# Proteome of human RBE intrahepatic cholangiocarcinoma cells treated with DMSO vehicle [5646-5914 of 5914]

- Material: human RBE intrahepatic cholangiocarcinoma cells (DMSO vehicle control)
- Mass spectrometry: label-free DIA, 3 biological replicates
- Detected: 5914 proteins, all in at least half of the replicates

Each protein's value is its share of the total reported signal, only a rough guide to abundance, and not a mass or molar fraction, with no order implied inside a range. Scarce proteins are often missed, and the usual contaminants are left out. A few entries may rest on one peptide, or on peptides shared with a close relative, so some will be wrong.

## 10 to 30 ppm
- ARF4 – ADP-ribosylation factor 4 [P18085]
- ARVCF – Splicing regulator ARVCF [O00192]
- ATP2B3 – Plasma membrane calcium-transporting ATPase 3 [Q16720]
- BEND3 – BEN domain-containing protein 3 [Q5T5X7]
- C2CD2L – Phospholipid transfer protein C2CD2L [O14523]
- CCDC127 – Coiled-coil domain-containing protein 127 [Q96BQ5]
- CDC42EP3 – Cdc42 effector protein 3 [Q9UKI2]
- CENATAC – Centrosomal AT-AC splicing factor [Q86UT8]
- CEP97 – Centrosomal protein of 97 kDa [Q8IW35]
- CHD7 – Chromodomain-helicase-DNA-binding protein 7 [Q9P2D1]
- CMTR2 – Cap-specific mRNA (nucleoside-2'-O-)-methyltransferase 2 [Q8IYT2]
- COX19 – Cytochrome c oxidase assembly protein COX19 [Q49B96]
- CPM – Carboxypeptidase M [P14384]
- CTDSPL – CTD small phosphatase-like protein [O15194]
- CTU1 – Cytoplasmic tRNA 2-thiolation protein 1 [Q7Z7A3]
- DCP1A – mRNA-decapping enzyme 1A [Q9NPI6]
- DSC2 – Desmocollin-2 [Q02487]
- EPN2 – Epsin-2 [O95208]
- FOXJ3 – Forkhead box protein J3 [Q9UPW0]
- GFER – FAD-linked sulfhydryl oxidase ALR [P55789]
- GLUL – Glutamine synthetase [P15104]
- GRPEL2 – GrpE protein homolog 2, mitochondrial [Q8TAA5]
- H1-1 – Histone H1.1 [Q02539]
- HMGN2 – Non-histone chromosomal protein HMG-17 [P05204]
- ITSN2 – Intersectin-2 [Q9NZM3]
- KANSL1 – KAT8 regulatory NSL complex subunit 1 [A0A0G2JNB1]
- LIN54 – Protein lin-54 homolog [Q6MZP7]
- MIEF1 – Mitochondrial dynamics protein MIEF1 [Q9NQG6]
- MTMR9 – Myotubularin-related protein 9 [Q96QG7]
- NEMP1 – Nuclear envelope integral membrane protein 1 [O14524]
- NINJ1 – Ninjurin-1 [Q92982]
- NRG1 – Pro-neuregulin-1, membrane-bound isoform [Q02297]
- PCDHGB1 – Protocadherin gamma-B1 [Q9Y5G3]
- PDE8A – High affinity cAMP-specific and IBMX-insensitive 3',5'-cyclic phosphodiesterase 8A [O60658]
- PDLIM2 – PDZ and LIM domain protein 2 [Q96JY6]
- PHF21A – PHD finger protein 21A [Q96BD5]
- PIKFYVE – 1-phosphatidylinositol 3-phosphate 5-kinase [Q9Y2I7]
- PLCG2 – 1-phosphatidylinositol 4,5-bisphosphate phosphodiesterase gamma-2 [P16885]
- PMS1 – PMS1 protein homolog 1 [P54277]
- PPP2R3B – Serine/threonine-protein phosphatase 2A regulatory subunit B'' subunit beta [Q9Y5P8]
- PRKX – cAMP-dependent protein kinase catalytic subunit PRKX [P51817]
- PRODH – Proline dehydrogenase 1, mitochondrial [O43272]
- PSMB10 – Proteasome subunit beta type-10 [P40306]
- PXDC1 – PX domain-containing protein 1 [Q5TGL8]
- RAB35 – Ras-related protein Rab-35 [Q15286]
- RABGAP1L – Rab GTPase-activating protein 1-like [Q5R372]
- RB1CC1 – RB1-inducible coiled-coil protein 1 [Q8TDY2]
- RDH13 – Retinol dehydrogenase 13 [Q8NBN7]
- RECQL4 – ATP-dependent DNA helicase Q4 [O94761]
- SDK1 – Protein sidekick-1 [Q7Z5N4]
- SERPINE2 – Glia-derived nexin [P07093]
- SETDB2 – Histone-lysine N-methyltransferase SETDB2 [Q96T68]
- SLC26A6 – Solute carrier family 26 member 6 [Q9BXS9]
- SLC29A3 – Equilibrative nucleoside transporter 3 [Q9BZD2]
- SLC41A1 – Solute carrier family 41 member 1 [Q8IVJ1]
- SLC7A5 – Large neutral amino acids transporter small subunit 1 [Q01650]
- SLFN5 – Schlafen family member 5 [Q08AF3]
- SPRY2 – Protein sprouty homolog 2 [O43597]
- SSX2IP – Afadin- and alpha-actinin-binding protein [Q9Y2D8]
- STK38L – Serine/threonine-protein kinase 38-like [Q9Y2H1]
- TPRN – Taperin [Q4KMQ1]
- TRPC4AP – Short transient receptor potential channel 4-associated protein [Q8TEL6]
- UBL7 – Ubiquitin-like protein 7 [Q96S82]
- WASF3 – Actin-binding protein WASF3 [Q9UPY6]
- ZNF320/ZNF845 – Zinc finger protein 320 [A2RRD8]

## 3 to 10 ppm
- AASS – Alpha-aminoadipic semialdehyde synthase, mitochondrial [Q9UDR5]
- ABHD4 – (Lyso)-N-acylphosphatidylethanolamine lipase [Q8TB40]
- ABL1 – Tyrosine-protein kinase ABL1 [P00519]
- ACAD11 – Acyl-CoA dehydrogenase family member 11 [Q709F0]
- AGAP1 – Arf-GAP with GTPase, ANK repeat and PH domain-containing protein 1 [Q9UPQ3]
- ANKIB1 – Ankyrin repeat and IBR domain-containing protein 1 [Q9P2G1]
- AP1AR – AP-1 complex-associated regulatory protein [Q63HQ0]
- APOL2 – Apolipoprotein L2 [J3KQL8]
- ARHGAP5 – Rho GTPase-activating protein 5 [Q13017]
- ATG101 – Autophagy-related protein 101 [Q9BSB4]
- ATMIN – ATM interactor [O43313]
- ATP13A5 – Probable cation-transporting ATPase 13A5 [Q4VNC0]
- ATXN3 – Ubiquitinyl hydrolase 1 [A0A0A0MS38]
- BAG4 – BAG family molecular chaperone regulator 4 [O95429]
- BBLN – Bublin coiled-coil protein [Q9BUW7]
- BLTP2 – Bridge-like lipid transfer protein family member 2 [Q14667]
- BOD1L1 – Biorientation of chromosomes in cell division protein 1-like 1 [Q8NFC6]
- C2CD2 – C2 domain-containing protein 2 [Q9Y426]
- CAAP1 – Caspase activity and apoptosis inhibitor 1 [Q9H8G2]
- CALCOCO1 – Calcium-binding and coiled-coil domain-containing protein 1 [Q9P1Z2]
- CAMSAP2 – Calmodulin-regulated spectrin-associated protein 2 [Q08AD1]
- CARD11 – Caspase recruitment domain-containing protein 11 [Q9BXL7]
- CCDC175 – Coiled-coil domain-containing protein 175 [P0C221]
- CDA – Cytidine deaminase [P32320]
- CDS2 – Phosphatidate cytidylyltransferase 2 [O95674]
- CENPH – Centromere protein H [Q9H3R5]
- CEP41 – Centrosomal protein of 41 kDa [A0A6Q8PEV5]
- CEP44 – Centrosomal protein of 44 kDa [Q9C0F1]
- CFDP1 – Craniofacial development protein 1 [Q9UEE9]
- CLCN6 – H(+)/Cl(-) exchange transporter 6 [P51797]
- COL5A1 – Collagen alpha-1(V) chain [P20908]
- COMMD4 – COMM domain-containing protein 4 [Q9H0A8]
- CPLX1 – Complexin-1 [O14810]
- CUL7/CUL9 – Cullin-7 [Q14999]
- DCP1B – mRNA-decapping enzyme 1B [Q8IZD4]
- DCUN1D1 – DCN1-like protein 1 [Q96GG9]
- DIABLO – Diablo IAP-binding mitochondrial protein [Q9NR28]
- DTNA – Dystrobrevin alpha [Q9Y4J8]
- DUSP9 – Dual specificity protein phosphatase 9 [Q99956]
- ELL – RNA polymerase II elongation factor ELL [P55199]
- ERCC6 – Chimeric ERCC6-PGBD3 protein [P0DP91]
- ETV3 – ETS translocation variant 3 [P41162]
- FAM111A – Serine protease FAM111A [Q96PZ2]
- FAM193A – Protein FAM193A [A0A1B0GVL4]
- FAM210B – Protein FAM210B, mitochondrial [Q96KR6]
- FAM222B – Protein FAM222B [Q8WU58]
- FAM95C – Family with sequence similarity 95 member C [A0A1B0GTQ5]
- FBXL12 – F-box/LRR-repeat protein 12 [Q9NXK8]
- FEZ2 – Fasciculation and elongation protein zeta-2 [Q9UHY8]
- FHIP1B – FHF complex subunit HOOK-interacting protein 1B [Q8N612]
- FOLR1 – Folate receptor alpha [P15328]
- GAS6 – Growth arrest-specific protein 6 [Q14393]
- GBP1 – Guanylate-binding protein 1 [P32455]
- GCFC2 – Intron Large complex component GCFC2 [P16383]
- GIT2 – ARF GTPase-activating protein GIT2 [Q14161]
- GLIPR1 – Glioma pathogenesis-related protein 1 [P48060]
- GOLM1 – Golgi membrane protein 1 [Q8NBJ4]
- GSK3B – Glycogen synthase kinase-3 beta [P49841]
- GTF2A1 – Transcription initiation factor IIA subunit 1 [P52655]
- GTF2A2 – Transcription initiation factor IIA subunit 2 [P52657]
- GXYLT1 – Glucoside xylosyltransferase 1 [Q4G148]
- HECTD4 – Probable E3 ubiquitin-protein ligase HECTD4 [Q9Y4D8]
- HERC1 – Probable E3 ubiquitin-protein ligase HERC1 [Q15751]
- HM13 – Signal peptide peptidase [Q8TCT9]
- HMGN4 – High mobility group nucleosome-binding domain-containing protein 4 [O00479]
- HSPG2 – Basement membrane-specific heparan sulfate proteoglycan core protein [P98160]
- IBTK – Inhibitor of Bruton tyrosine kinase [Q9P2D0]
- ICE2 – Little elongation complex subunit 2 [Q659A1]
- IFNGR1 – Interferon gamma receptor 1 [P15260]
- INTS7 – Integrator complex subunit 7 [Q9NVH2]
- IPMK – Inositol polyphosphate multikinase [Q8NFU5]
- ISG20 – Interferon-stimulated gene 20 kDa protein [Q96AZ6]
- ITFG2 – KICSTOR complex protein ITFG2 [Q969R8]
- ITGAX – Integrin alpha-X [P20702]
- KANSL3 – KAT8 regulatory NSL complex subunit 3 [Q9P2N6]
- KBTBD2 – Kelch repeat and BTB domain-containing protein 2 [Q8IY47]
- KLHDC4 – Kelch domain-containing protein 4 [Q8TBB5]
- LCOR – Ligand-dependent corepressor [A0A6Q8PGP3]
- LIN9 – Protein lin-9 homolog [Q5TKA1]
- LIX1L – LIX1-like protein [Q8IVB5]
- LPCAT3 – Lysophospholipid acyltransferase 5 [Q6P1A2]
- LRP6 – Low-density lipoprotein receptor-related protein 6 [O75581]
- LZTR1 – Leucine-zipper-like transcriptional regulator 1 [Q8N653]
- MAP4K5 – Mitogen-activated protein kinase kinase kinase kinase 5 [Q9Y4K4]
- MARK3 – Non-specific serine/threonine protein kinase [A0A7I2V2E3]
- MAX – Protein max [P61244]
- MDM4 – Protein Mdm4 [O15151]
- MED26 – Mediator of RNA polymerase II transcription subunit 26 [O95402]
- MED31 – Mediator of RNA polymerase II transcription subunit 31 [Q9Y3C7]
- MEIS1/MEIS2 – Homeobox protein Meis1 [O00470]
- MGLL – Monoglyceride lipase [A0A0C4DFN3]
- MINDY4 – Probable ubiquitin carboxyl-terminal hydrolase MINDY-4 [Q4G0A6]
- MMP28 – Matrix metalloproteinase-28 [Q9H239]
- MRPL52 – Large ribosomal subunit protein mL52 [Q86TS9]
- MT-ND4 – NADH-ubiquinone oxidoreductase chain 4 [P03905]
- MTRF1 – Peptide chain release factor 1, mitochondrial [O75570]
- MTX3 – Metaxin-3 [Q5HYI7]
- MYD88 – Myeloid differentiation primary response protein MyD88 [Q99836]
- NCKIPSD – NCK-interacting protein with SH3 domain [Q9NZQ3]
- NFRKB – Nuclear factor related to kappa-B-binding protein [Q6P4R8]
- NHEJ1 – Non-homologous end-joining factor 1 [Q9H9Q4]
- NOL12 – Nucleolar protein 12 [Q9UGY1]
- OCRL – Inositol polyphosphate 5-phosphatase OCRL [Q01968]
- ODF2 – Outer dense fiber protein 2 [Q5BJF6]
- OGFRL1 – Opioid growth factor receptor-like protein 1 [Q5TC84]
- OMA1 – Metalloendopeptidase OMA1, mitochondrial [Q96E52]
- P3H3 – Prolyl 3-hydroxylase 3 [Q8IVL6]
- PAN3 – PAN2-PAN3 deadenylation complex subunit PAN3 [Q58A45]
- PARP10 – Protein mono-ADP-ribosyltransferase PARP10 [Q53GL7]
- PBX2 – Pre-B-cell leukemia transcription factor 2 [P40425]
- PET117 – Protein PET117 homolog, mitochondrial [Q6UWS5]
- PEX16 – Peroxisomal membrane protein PEX16 [Q9Y5Y5]
- PEX19 – Peroxisomal biogenesis factor 19 [P40855]
- PHYKPL – 5-phosphohydroxy-L-lysine phospho-lyase [Q8IUZ5]
- PIK3CB – Phosphatidylinositol 4,5-bisphosphate 3-kinase catalytic subunit beta isoform [P42338]
- PLCH1 – 1-phosphatidylinositol 4,5-bisphosphate phosphodiesterase eta-1 [Q4KWH8]
- PLEKHM2 – Pleckstrin homology domain-containing family M member 2 [Q8IWE5]
- POC1A – POC1 centriolar protein homolog A [Q8NBT0]
- POLDIP3 – Polymerase delta-interacting protein 3 [F8WEE2]
- POLR2F – DNA-directed RNA polymerases I, II, and III subunit RPABC2 [P61218]
- POMGNT1 – Protein O-linked-mannose beta-1,2-N-acetylglucosaminyltransferase 1 [Q8WZA1]
- PPP1R3D – Protein phosphatase 1 regulatory subunit 3D [O95685]
- PTDSS2 – Phosphatidylserine synthase 2 [Q9BVG9]
- PTPN6 – Tyrosine-protein phosphatase non-receptor type 6 [P29350]
- PTS – 6-pyruvoyl tetrahydrobiopterin synthase [Q03393]
- PXMP2 – Peroxisomal membrane protein 2 [Q9NR77]
- R3HDM1 – R3H domain-containing protein 1 [Q15032]
- RAB12 – Ras-related protein Rab-12 [A0A3B3ITT1]
- RABGEF1 – Rab5 GDP/GTP exchange factor [Q9UJ41]
- RBM41 – RNA-binding protein 41 [Q96IZ5]
- RC3H1 – Roquin-1 [Q5TC82]
- RNF130 – E3 ubiquitin-protein ligase RNF130 [Q86XS8]
- ROR1 – Inactive tyrosine-protein kinase transmembrane receptor ROR1 [Q01973]
- RP2 – Protein XRP2 [O75695]
- RRAD – GTP-binding protein RAD [P55042]
- RSPRY1 – RING finger and SPRY domain-containing protein 1 [Q96DX4]
- SEMA3E – Semaphorin-3E [O15041]
- SEMA7A – Semaphorin-7A [O75326]
- SESN3 – Sestrin-3 [P58005]
- SESTD1 – SEC14 domain and spectrin repeat-containing protein 1 [Q86VW0]
- SIN3B – Paired amphipathic helix protein Sin3b [O75182]
- SLC25A32 – Solute carrier family 25 member 32 [Q9H2D1]
- SLC38A10 – Putative sodium-coupled neutral amino acid transporter 10 [H0YF92]
- SLC4A4 – Electrogenic sodium bicarbonate cotransporter 1 [Q9Y6R1]
- SLC7A6 – Y+L amino acid transporter 2 [Q92536]
- SLC9A7 – Sodium/hydrogen exchanger 7 [Q96T83]
- SMOX – Spermine oxidase [Q9NWM0]
- SNAPC2 – snRNA-activating protein complex subunit 2 [Q13487]
- SP2 – Transcription factor Sp2 [Q02086]
- SPART – Spartin [Q8N0X7]
- SPTY2D1 – Protein SPT2 homolog [Q68D10]
- SRD5A1 – 3-oxo-5-alpha-steroid 4-dehydrogenase 1 [P18405]
- SREBF1 – Sterol regulatory element-binding protein 1 [P36956]
- SSH1 – Protein phosphatase Slingshot homolog 1 [Q8WYL5]
- STYX – Serine/threonine/tyrosine-interacting protein [Q8WUJ0]
- TAX1BP1 – Tax1-binding protein 1 [Q86VP1]
- TEAD1 – Transcriptional enhancer factor TEF-1 [P28347]
- TIMP1 – Metalloproteinase inhibitor 1 [P01033]
- TLK2 – Serine/threonine-protein kinase tousled-like 2 [Q86UE8]
- TM7SF3 – Transmembrane 7 superfamily member 3 [Q9NS93]
- TM9SF2 – Transmembrane 9 superfamily member 2 [Q99805]
- TMEM14C – Transmembrane protein 14C [Q9P0S9]
- TMT1B – Thiol S-methyltransferase TMT1B [Q6UX53]
- TNRC6B – Trinucleotide repeat-containing gene 6B protein [Q9UPQ9]
- TPCN1 – Two pore channel protein 1 [Q9ULQ1]
- TRAPPC5 – Trafficking protein particle complex subunit 5 [Q8IUR0]
- TRIM27 – Zinc finger protein RFP [P14373]
- TSPAN31 – Tetraspanin-31 [Q12999]
- USP28 – Ubiquitin carboxyl-terminal hydrolase [B4E3L3]
- USP32 – Ubiquitin carboxyl-terminal hydrolase 32 [Q8NFA0]
- VANGL1 – Vang-like protein 1 [Q8TAA9]
- VEZT – Vezatin [Q9HBM0]
- VN1R5 – Vomeronasal type-1 receptor 5 [Q7Z5H4]
- WDR89 – WD repeat-containing protein 89 [Q96FK6]
- WWOX – WW domain-containing oxidoreductase [Q9NZC7]
- XPO6 – Exportin-6 [Q96QU8]
- ZBED1 – E3 SUMO-protein ligase ZBED1 [O96006]
- ZDHHC20 – Palmitoyltransferase ZDHHC20 [Q5W0Z9]
- ZFAND5 – AN1-type zinc finger protein 5 [O76080]
- ZFP91 – E3 ubiquitin-protein ligase ZFP91 [Q96JP5]
- ZMYND11 – Zinc finger MYND domain-containing protein 11 [Q15326]
- ZNF148 – Zinc finger protein 148 [Q9UQR1]
- ZNF280C – Zinc finger protein 280C [Q8ND82]
- ZNF3 – Zinc finger protein 3 [Q86U76]
- ZNF330 – Zinc finger protein 330 [Q9Y3S2]
- ZNF512B – Zinc finger protein 512B [Q96KM6]
- ZNF8 – Zinc finger protein 8 [P17098]

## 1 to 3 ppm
- ARAP3 – Arf-GAP with Rho-GAP domain, ANK repeat and PH domain-containing protein 3 [Q8WWN8]
- ARFIP2 – Arfaptin-2 [P53365]
- ARPIN – Arpin [Q7Z6K5]
- CD99L2 – CD99 antigen-like protein 2 [Q8TCZ2]
- CFAP410 – Cilia- and flagella-associated protein 410 [O43822]
- FOXO3 – Forkhead box protein O3 [O43524]
- KIN – DNA/RNA-binding protein KIN17 [O60870]
- LGMN – Legumain [Q99538]
- LMBRD2 – G-protein coupled receptor-associated protein LMBRD2 [Q68DH5]
- MMS22L – Protein MMS22-like [Q6ZRQ5]
- PANK2 – Pantothenate kinase 2, mitochondrial [Q9BZ23]
- PLAUR – Urokinase plasminogen activator surface receptor [Q03405]
- RNF10 – E3 ubiquitin-protein ligase RNF10 [Q8N5U6]
- SIK3 – Serine/threonine-protein kinase SIK3 [Q9Y2K2]
- UBOX5 – RING finger protein 37 [O94941]

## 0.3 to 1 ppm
- RELL1 – RELT-like protein 1 [Q8IUW5]
- RPL37 – Large ribosomal subunit protein eL37 [P61927]